Proteome changes in day-6 adult Caenorhabditis elegans after ncl-1 RNAi (rows 1–161 of 322)

Middle-aged C. elegans at adult day 6 fed bacteria expressing ncl-1 dsRNA were compared with age-matched worms on empty-vector control RNAi. NCL-1 represses RNA polymerase I transcription of ribosomal RNA and limits nucleolar size. Its loss increases ribosome production and accelerates aging.

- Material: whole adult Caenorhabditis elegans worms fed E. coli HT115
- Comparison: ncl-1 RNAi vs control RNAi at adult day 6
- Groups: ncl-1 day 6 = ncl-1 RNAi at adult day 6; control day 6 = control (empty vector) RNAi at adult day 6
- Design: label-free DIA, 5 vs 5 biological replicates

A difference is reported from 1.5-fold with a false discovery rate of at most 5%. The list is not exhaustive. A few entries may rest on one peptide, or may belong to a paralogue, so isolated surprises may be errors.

Of 5073 proteins compared, 221 were higher and 101 lower in “ncl-1 day 6” than in “control day 6”.

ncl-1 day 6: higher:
{"symbol": "CELE_W06E11.1", "protein name": "RNB domain-containing protein", "fold": "3.4-fold", "consistent replicates": "5/5"}
{"symbol": "adh-1", "protein name": "Alcohol dehydrogenase 1", "fold": "3.3-fold", "consistent replicates": "5/5"}
{"symbol": "nsun-5", "protein name": "26S rRNA (cytosine-C(5))-methyltransferase nsun-5", "fold": "3.3-fold", "consistent replicates": "5/5"}
{"symbol": "rbd-1", "protein name": "RBD (RNA binding domain) protein", "fold": "3.1-fold", "consistent replicates": "5/5"}
{"symbol": "CELE_H20J04.4", "protein name": "RNA helicase", "fold": "3.1-fold", "consistent replicates": "5/5"}
{"symbol": "F23B12.7", "protein name": "Uncharacterized protein F23B12.7", "fold": "3.1-fold", "consistent replicates": "5/5"}
{"symbol": "rpoa-2", "protein name": "DNA-directed RNA polymerase I subunit RPA2 homolog", "fold": "3-fold", "consistent replicates": "5/5"}
{"symbol": "nol-9", "protein name": "Polynucleotide 5'-hydroxyl-kinase nol-9", "fold": "3-fold", "consistent replicates": "5/5"}
{"symbol": "tag-184", "protein name": "UTP small subunit (SSU) processome component homolog", "fold": "2.9-fold", "consistent replicates": "5/5"}
{"symbol": "lpd-2", "protein name": "LiPid Depleted", "fold": "2.9-fold", "consistent replicates": "5/5"}
{"symbol": "CELE_Y45F10D.7", "protein name": "WD_REPEATS_REGION domain-containing protein", "fold": "2.8-fold", "consistent replicates": "5/5"}
{"symbol": "CELE_T06E6.1", "protein name": "WD repeat-containing protein 74", "fold": "2.8-fold", "consistent replicates": "5/5"}
{"symbol": "zhit-3", "protein name": "Zinc finger, HIT-type", "fold": "2.8-fold", "consistent replicates": "5/5"}
{"symbol": "emg-1", "protein name": "Ribosomal RNA small subunit methyltransferase nep-1", "fold": "2.8-fold", "consistent replicates": "5/5"}
{"symbol": "3E324", "protein name": "WD repeat-containing protein 55", "fold": "2.7-fold", "consistent replicates": "5/5"}
{"symbol": "pro-2", "protein name": "Nucleolar complex protein 2 homolog", "fold": "2.7-fold", "consistent replicates": "5/5"}
{"symbol": "F55F8.3", "protein name": "Periodic tryptophan protein 2 homolog", "fold": "2.6-fold", "consistent replicates": "5/5"}
{"symbol": "nol-10", "protein name": "NucleOLar protein", "fold": "2.6-fold", "consistent replicates": "5/5"}
{"symbol": "CELE_T04A8.6", "protein name": "RRM domain-containing protein", "fold": "2.6-fold", "consistent replicates": "5/5"}
{"symbol": "CELE_F49D11.10", "protein name": "WD_REPEATS_REGION domain-containing protein", "fold": "2.6-fold", "consistent replicates": "5/5"}
{"symbol": "CELE_K05C4.5", "protein name": "WD_REPEATS_REGION domain-containing protein", "fold": "2.6-fold", "consistent replicates": "5/5"}
{"symbol": "C18A3.3", "protein name": "Probable rRNA-processing protein EBP2 homolog", "fold": "2.6-fold", "consistent replicates": "5/5"}
{"symbol": "K12H4.3", "protein name": "Ribosome biogenesis protein BRX1 homolog", "fold": "2.5-fold", "consistent replicates": "5/5"}
{"symbol": "rpac-40", "protein name": "RNA Polymerase I/III (A/C) shared subunit", "fold": "2.5-fold", "consistent replicates": "5/5"}
{"symbol": "CELE_Y53C12B.1", "protein name": "U3 small nucleolar RNA-associated protein 13 C-terminal domain-containing protein", "fold": "2.5-fold", "consistent replicates": "5/5"}
{"symbol": "rpoa-49", "protein name": "RNA POlymerase I (A) subunit", "fold": "2.5-fold", "consistent replicates": "5/5"}
{"symbol": "CELE_F13H8.2", "protein name": "Small-subunit processome Utp12 domain-containing protein", "fold": "2.5-fold", "consistent replicates": "5/5"}
{"symbol": "CELE_K07F5.14", "protein name": "NUC153 domain-containing protein", "fold": "2.5-fold", "consistent replicates": "5/5"}
{"symbol": "rbm-28", "protein name": "RNA Binding Motif protein homolog", "fold": "2.5-fold", "consistent replicates": "5/5"}
{"symbol": "CELE_H35B03.2", "protein name": "Ribonuclease P protein subunit p30", "fold": "2.4-fold", "consistent replicates": "5/5"}
{"symbol": "rpac-19", "protein name": "Probable DNA-directed RNA polymerases I and III subunit RPAC2", "fold": "2.4-fold", "consistent replicates": "5/5"}
{"symbol": "CELE_Y17G7B.12", "protein name": "RNA exonuclease 4", "fold": "2.4-fold", "consistent replicates": "5/5"}
{"symbol": "nol-6", "protein name": "NucleOLar protein", "fold": "2.4-fold", "consistent replicates": "5/5"}
{"symbol": "CELE_Y57A10A.27", "protein name": "Armadillo repeat-containing protein 4", "fold": "2.4-fold", "consistent replicates": "5/5"}
{"symbol": "nsun-1", "protein name": "26S rRNA (cytosine-C(5))-methyltransferase nsun-1", "fold": "2.4-fold", "consistent replicates": "5/5"}
{"symbol": "C16C10.8", "protein name": "Uncharacterized protein C16C10.8", "fold": "2.4-fold", "consistent replicates": "5/5"}
{"symbol": "rpoa-1", "protein name": "DNA-directed RNA polymerase subunit", "fold": "2.4-fold", "consistent replicates": "5/5"}
{"symbol": "wdr-12", "protein name": "Ribosome biogenesis protein WDR12 homolog", "fold": "2.4-fold", "consistent replicates": "5/5"}
{"symbol": "CELE_T05H4.10", "protein name": "Nucleolar pre-ribosomal-associated protein 1 C-terminal domain-containing protein", "fold": "2.3-fold", "consistent replicates": "5/5"}
{"symbol": "ZK686.2", "protein name": "Putative ATP-dependent RNA helicase ZK686.2", "fold": "2.3-fold", "consistent replicates": "5/5"}
{"symbol": "nol-16", "protein name": "Nucleolar protein 16", "fold": "2.3-fold", "consistent replicates": "5/5"}
{"symbol": "CELE_Y111B2A.12", "protein name": "WD_REPEATS_REGION domain-containing protein", "fold": "2.3-fold", "consistent replicates": "5/5"}
{"symbol": "dars-2", "protein name": "Aspartyl(D) Amino-acyl tRNA Synthetase", "fold": "2.3-fold", "consistent replicates": "5/5"}
{"symbol": "ZK512.2", "protein name": "Probable ATP-dependent RNA helicase DDX55 homolog", "fold": "2.3-fold", "consistent replicates": "5/5"}
{"symbol": "CELE_T10B5.3", "protein name": "Small-subunit processome Utp12 domain-containing protein", "fold": "2.2-fold", "consistent replicates": "5/5"}
{"symbol": "T20B12.3", "protein name": "Uncharacterized protein T20B12.3", "fold": "2.2-fold", "consistent replicates": "5/5"}
{"symbol": "C37H5.5", "protein name": "Nucleolar complex protein 3 homolog", "fold": "2.2-fold", "consistent replicates": "5/5"}
{"symbol": "pus-1", "protein name": "tRNA pseudouridine synthase", "fold": "2.2-fold", "consistent replicates": "5/5"}
{"symbol": "btb-20", "protein name": "BTB (Broad/complex/Tramtrack/Bric a brac) domain protein", "fold": "2.2-fold", "consistent replicates": "5/5"}
{"symbol": "CELE_D2030.3", "protein name": "Fanconi anemia group I protein", "fold": "2.2-fold", "consistent replicates": "5/5"}
{"symbol": "CELE_F57B10.8", "protein name": "Activator of basal transcription 1", "fold": "2.2-fold", "consistent replicates": "5/5"}
{"symbol": "garr-1", "protein name": "Probable H/ACA ribonucleoprotein complex subunit 1-like protein", "fold": "2.2-fold", "consistent replicates": "5/5"}
{"symbol": "ZK1127.4", "protein name": "Protein BCCIP homolog", "fold": "2.2-fold", "consistent replicates": "5/5"}
{"symbol": "fmo-2", "protein name": "Dimethylaniline monooxygenase", "fold": "2.2-fold", "consistent replicates": "5/5"}
{"symbol": "snu-13", "protein name": "Small nuclear ribonucleoprotein associated homolog 13", "fold": "2.2-fold", "consistent replicates": "5/5"}
{"symbol": "rrp-1", "protein name": "Ribosomal RNA processing protein 1 homolog", "fold": "2.2-fold", "consistent replicates": "5/5"}
{"symbol": "CELE_F33A8.4", "protein name": "CTCHY-type domain-containing protein", "fold": "2.2-fold", "consistent replicates": "5/5"}
{"symbol": "CELE_Y23H5B.5", "protein name": "U3 small nucleolar RNA-associated protein 15 homolog", "fold": "2.2-fold", "consistent replicates": "5/5"}
{"symbol": "tag-267", "protein name": "Major sperm protein", "fold": "2.1-fold", "consistent replicates": "5/5"}
{"symbol": "CELE_F53F4.11", "protein name": "Ribosomal L1 domain-containing protein", "fold": "2.1-fold", "consistent replicates": "5/5"}
{"symbol": "CELE_Y61A9LA.10", "protein name": "Bms1-type G domain-containing protein", "fold": "2.1-fold", "consistent replicates": "5/5"}
{"symbol": "CELE_ZK430.7", "protein name": "DDB1- and CUL4-associated factor 13", "fold": "2.1-fold", "consistent replicates": "5/5"}
{"symbol": "CELE_ZK792.5", "protein name": "Nucleolar protein 9", "fold": "2.1-fold", "consistent replicates": "5/5"}
{"symbol": "Y48A6B.3", "protein name": "Putative H/ACA ribonucleoprotein complex subunit 2-like protein", "fold": "2.1-fold", "consistent replicates": "5/5"}
{"symbol": "mac-1", "protein name": "Protein mac-1", "fold": "2.1-fold", "consistent replicates": "5/5"}
{"symbol": "F44E2.4", "protein name": "Uncharacterized protein F44E2.4", "fold": "2.1-fold", "consistent replicates": "4/4"}
{"symbol": "C43E11.9", "protein name": "60S ribosome subunit biogenesis protein NIP7 homolog", "fold": "2.1-fold", "consistent replicates": "5/5"}
{"symbol": "ttr-42", "protein name": "TransThyretin-Related family domain", "fold": "2.1-fold", "consistent replicates": "5/5"}
{"symbol": "CELE_K10C3.5", "protein name": "Elongation factor-like 1", "fold": "2.1-fold", "consistent replicates": "5/5"}
{"symbol": "fib-1", "protein name": "rRNA 2'-O-methyltransferase fibrillarin", "fold": "2.1-fold", "consistent replicates": "5/5"}
{"symbol": "C48B6.2", "protein name": "U3 small nucleolar ribonucleoprotein protein imp3", "fold": "2.1-fold", "consistent replicates": "5/5"}
{"symbol": "lpd-6", "protein name": "LiPid Depleted", "fold": "2.1-fold", "consistent replicates": "5/5"}
{"symbol": "trd-1", "protein name": "Tetratricopeptide repeat-containing protein trd-1", "fold": "2.1-fold", "consistent replicates": "5/5"}
{"symbol": "CELE_T02H6.1", "protein name": "WD_REPEATS_REGION domain-containing protein", "fold": "2.1-fold", "consistent replicates": "5/5"}
{"symbol": "CELE_T09B4.5", "protein name": "Uncharacterized protein", "fold": "2.1-fold", "consistent replicates": "5/5"}
{"symbol": "CELE_W09C5.1", "protein name": "Ribosome biogenesis protein NSA2 homolog", "fold": "2.1-fold", "consistent replicates": "5/5"}
{"symbol": "CELE_Y23H5B.6", "protein name": "ATP-dependent RNA helicase", "fold": "2.1-fold", "consistent replicates": "5/5"}
{"symbol": "CELE_JC8.2", "protein name": "WD_REPEATS_REGION domain-containing protein", "fold": "2-fold", "consistent replicates": "5/5"}
{"symbol": "Y48B6A.1", "protein name": "Ribosome biogenesis protein BOP1 homolog", "fold": "2-fold", "consistent replicates": "5/5"}
{"symbol": "CELE_F10E7.5", "protein name": "Ribosome assembly factor mrt4", "fold": "2-fold", "consistent replicates": "5/5"}
{"symbol": "B0491.7", "protein name": "Diphthine synthase", "fold": "2-fold", "consistent replicates": "5/5"}

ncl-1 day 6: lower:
{"gene": "dnj-15", "name": "DNaJ domain (Prokaryotic heat shock protein)", "fold": "11-fold", "consistent replicates": "4/4"}
{"gene": "B0205.13", "name": "NADH dehydrogenase [ubiquinone] 1 alpha subcomplex subunit 1", "fold": "6.8-fold", "consistent replicates": "3/3"}
{"gene": "let-858", "name": "Pre-mRNA-splicing factor CWC22 homolog", "fold": "6.6-fold", "consistent replicates": "5/5"}
{"gene": "C23H5.8", "name": "Reelin domain-containing protein", "fold": "4.1-fold", "consistent replicates": "5/5"}
{"gene": "ncl-1", "name": "B-box type zinc finger protein ncl-1", "fold": "3.6-fold", "consistent replicates": "3/3"}
{"gene": "CELE_K03D3.2", "name": "TransThyretin-Related family domain", "fold": "3.4-fold", "consistent replicates": "5/5"}
{"gene": "CELE_Y37H2A.14", "name": "Transmembrane protein", "fold": "3.3-fold", "consistent replicates": "5/5"}
{"gene": "gst-38", "name": "Glutathione S-Transferase", "fold": "3.2-fold", "consistent replicates": "5/5"}
{"gene": "folt-2", "name": "Folate-like transporter 2", "fold": "2.9-fold", "consistent replicates": "5/5"}
{"gene": "ssp-35", "name": "Sperm Specific family, class P", "fold": "2.9-fold", "consistent replicates": "5/5"}
{"gene": "CELE_F23D12.11", "name": "GLOBIN domain-containing protein", "fold": "2.8-fold", "consistent replicates": "5/5"}
{"gene": "cdr-2", "name": "CaDmium Responsive", "fold": "2.7-fold", "consistent replicates": "5/5"}
{"gene": "CELE_F54D5.12", "name": "D-2-hydroxyglutarate dehydrogenase, mitochondrial", "fold": "2.6-fold", "consistent replicates": "5/5"}
{"gene": "C36C5.5", "name": "T20D4.11-like domain-containing protein", "fold": "2.5-fold", "consistent replicates": "5/5"}
{"gene": "CELE_Y49G5A.1", "name": "BPTI/Kunitz inhibitor domain-containing protein", "fold": "2.5-fold", "consistent replicates": "4/4"}
{"gene": "C08E8.4", "name": "NADAR domain-containing protein", "fold": "2.4-fold", "consistent replicates": "5/5"}
{"gene": "cyp-33c8", "name": "CYtochrome P450 family", "fold": "2.4-fold", "consistent replicates": "5/5"}
{"gene": "hphd-1", "name": "Hydroxyacid-oxoacid transhydrogenase, mitochondrial", "fold": "2.3-fold", "consistent replicates": "5/5"}
{"gene": "ugt-62", "name": "UDP-glucuronosyltransferase", "fold": "2.3-fold", "consistent replicates": "5/5"}
{"gene": "cpr-6", "name": "Cathepsin B-like cysteine proteinase 6", "fold": "2.3-fold", "consistent replicates": "5/5"}
{"gene": "ugt-61", "name": "UDP-glucuronosyltransferase", "fold": "2.3-fold", "consistent replicates": "5/5"}
{"gene": "clec-85", "name": "C-type LECtin", "fold": "2.1-fold", "consistent replicates": "4/4"}
{"gene": "phm-2", "name": "Pharyngeal muscle protein 2", "fold": "2.1-fold", "consistent replicates": "5/5"}
{"gene": "CELE_K09C4.5", "name": "Major facilitator superfamily (MFS) profile domain-containing protein", "fold": "2-fold", "consistent replicates": "4/4"}
{"gene": "C10C5.3", "name": "Aminoacylase-1", "fold": "2-fold", "consistent replicates": "5/5"}
{"gene": "CELE_W04B5.3", "name": "Galectin", "fold": "1.9-fold", "consistent replicates": "5/5"}
{"gene": "papl-1", "name": "Purple acid phosphatase", "fold": "1.9-fold", "consistent replicates": "4/4"}
{"gene": "cah-3", "name": "Putative carbonic anhydrase 3", "fold": "1.9-fold", "consistent replicates": "5/5"}
{"gene": "CELE_F58B4.5", "name": "CHK kinase-like domain-containing protein", "fold": "1.9-fold", "consistent replicates": "5/5"}
{"gene": "acdh-1", "name": "Acyl CoA DeHydrogenase", "fold": "1.9-fold", "consistent replicates": "5/5"}
{"gene": "C17F4.7", "name": "MD-2-related lipid-recognition domain-containing protein", "fold": "1.8-fold", "consistent replicates": "5/5"}
{"gene": "CELE_W10G11.19", "name": "DUF4105 domain-containing protein", "fold": "1.8-fold", "consistent replicates": "5/5"}
{"gene": "klo-1", "name": "KLOtho (Mammalian aging-associated protein) homolog", "fold": "1.8-fold", "consistent replicates": "5/5"}
{"gene": "CELE_F15E6.3", "name": "RNA binding protein", "fold": "1.8-fold", "consistent replicates": "5/5"}
{"gene": "T03F6.3", "name": "Glucosamine-6-phosphate deaminase", "fold": "1.8-fold", "consistent replicates": "5/5"}
{"gene": "cdr-4", "name": "CaDmium Responsive", "fold": "1.8-fold", "consistent replicates": "5/5"}
{"gene": "tbb-6", "name": "TuBulin, Beta", "fold": "1.8-fold", "consistent replicates": "5/5"}
{"gene": "irg-1", "name": "Protein irg-1", "fold": "1.8-fold", "consistent replicates": "5/5"}
{"gene": "mlc-6", "name": "Myosin Light Chain", "fold": "1.8-fold", "consistent replicates": "5/5"}
{"gene": "glb-1", "name": "Globin-like protein", "fold": "1.8-fold", "consistent replicates": "5/5"}
{"gene": "CELE_F08F3.4", "name": "L-threonine 3-dehydrogenase, mitochondrial", "fold": "1.8-fold", "consistent replicates": "5/5"}
{"gene": "lec-9", "name": "Galectin", "fold": "1.7-fold", "consistent replicates": "5/5"}
{"gene": "sams-1", "name": "Probable S-adenosylmethionine synthase 1", "fold": "1.7-fold", "consistent replicates": "5/5"}
{"gene": "CELE_T21H3.1", "name": "Fungal lipase-type domain-containing protein", "fold": "1.7-fold", "consistent replicates": "5/5"}
{"gene": "ech-6", "name": "Probable enoyl-CoA hydratase, mitochondrial", "fold": "1.7-fold", "consistent replicates": "5/5"}
{"gene": "pah-1", "name": "Phenylalanine-4-hydroxylase", "fold": "1.7-fold", "consistent replicates": "5/5"}
{"gene": "C49C3.4", "name": "EGF-like domain-containing protein", "fold": "1.7-fold", "consistent replicates": "5/5"}
{"gene": "acbp-3", "name": "Acyl-CoA-binding protein homolog 3", "fold": "1.7-fold", "consistent replicates": "5/5"}
{"gene": "CELE_F22F4.5", "name": "DUF4265 domain-containing protein", "fold": "1.7-fold", "consistent replicates": "5/5"}
{"gene": "CELE_F12E12.11", "name": "DeHydrogenases, Short chain", "fold": "1.7-fold", "consistent replicates": "4/4"}
{"gene": "CELE_D2045.8", "name": "BTB domain-containing protein", "fold": "1.7-fold", "consistent replicates": "5/5"}
{"gene": "dhs-14", "name": "DeHydrogenases, Short chain", "fold": "1.7-fold", "consistent replicates": "5/5"}
{"gene": "gst-35", "name": "Glutathione S-Transferase", "fold": "1.7-fold", "consistent replicates": "5/5"}
{"gene": "C14F11.6", "name": "dTDP-4-dehydrorhamnose 3,5-epimerase", "fold": "1.7-fold", "consistent replicates": "5/5"}
{"gene": "CELE_T07D3.9", "name": "HotDog ACOT-type domain-containing protein", "fold": "1.6-fold", "consistent replicates": "5/5"}
{"gene": "CELE_Y80D3A.9", "name": "DUF833-domain-containing protein", "fold": "1.6-fold", "consistent replicates": "5/5"}
{"gene": "CELE_R08E3.1", "name": "EGF-like domain-containing protein", "fold": "1.6-fold", "consistent replicates": "5/5"}
{"gene": "gst-13", "name": "Glutathione S-Transferase", "fold": "1.6-fold", "consistent replicates": "5/5"}
{"gene": "mek-1", "name": "Dual specificity mitogen-activated protein kinase kinase mek-1", "fold": "1.6-fold", "consistent replicates": "5/5"}
{"gene": "dhs-4", "name": "DeHydrogenases, Short chain", "fold": "1.6-fold", "consistent replicates": "4/4"}
{"gene": "cbl-1", "name": "Cystathionine Beta Lyase", "fold": "1.6-fold", "consistent replicates": "5/5"}
{"gene": "CELE_Y43C5A.2", "name": "Fibrinogen C-terminal domain-containing protein", "fold": "1.6-fold", "consistent replicates": "5/5"}
{"gene": "srp-1", "name": "Serine or cysteine protease inhibitor", "fold": "1.6-fold", "consistent replicates": "5/5"}
{"gene": "unc-18", "name": "Acetylcholine regulator unc-18", "fold": "1.6-fold", "consistent replicates": "5/5"}
{"gene": "cth-2", "name": "Putative cystathionine gamma-lyase 2", "fold": "1.6-fold", "consistent replicates": "5/5"}
{"gene": "ZK1307.1", "name": "Uncharacterized protein ZK1307.1", "fold": "1.6-fold", "consistent replicates": "5/5"}
{"gene": "cuc-1", "name": "CU (Copper) Chaperonin", "fold": "1.6-fold", "consistent replicates": "5/5"}
{"gene": "CELE_H34I24.2", "name": "CUB domain-containing protein", "fold": "1.6-fold", "consistent replicates": "5/5"}
{"gene": "CELE_Y71H2AM.13", "name": "Carboxylesterase type B domain-containing protein", "fold": "1.6-fold", "consistent replicates": "5/5"}
{"gene": "C10G8.4", "name": "TIL domain-containing protein", "fold": "1.6-fold", "consistent replicates": "5/5"}
{"gene": "C23G10.2", "name": "RutC family protein C23G10.2", "fold": "1.6-fold", "consistent replicates": "5/5"}
{"gene": "CELE_R04D3.3", "name": "Uncharacterized protein", "fold": "1.6-fold", "consistent replicates": "5/5"}
{"gene": "oac-10", "name": "O-ACyltransferase homolog", "fold": "1.6-fold", "consistent replicates": "5/5"}
{"gene": "acp-6", "name": "ACid Phosphatase family", "fold": "1.6-fold", "consistent replicates": "5/5"}
{"gene": "CELE_F10A3.17", "name": "DUF38 domain-containing protein", "fold": "1.6-fold", "consistent replicates": "5/5"}
{"gene": "ctl-3", "name": "Catalase", "fold": "1.6-fold", "consistent replicates": "5/5"}
{"gene": "grsp-4", "name": "Glycine Rich Secreted Protein", "fold": "1.6-fold", "consistent replicates": "5/5"}
{"gene": "npp-14", "name": "Nuclear pore complex protein 14", "fold": "1.6-fold", "consistent replicates": "5/5"}
{"gene": "R102.4", "name": "Uncharacterized protein R102.4", "fold": "1.6-fold", "consistent replicates": "5/5"}
{"gene": "CELE_ZK1055.6", "name": "Protein F37C4.5", "fold": "1.6-fold", "consistent replicates": "5/5"}

The rise is dominated by the rRNA synthesis and processing machinery. This includes the RNA polymerase I subunits RPOA-2, RPOA-49 and RPAC-40, small-subunit processome components, and nucleolar WD-repeat proteins. NCL-1 itself is about 3.6-fold lower, confirming the knockdown.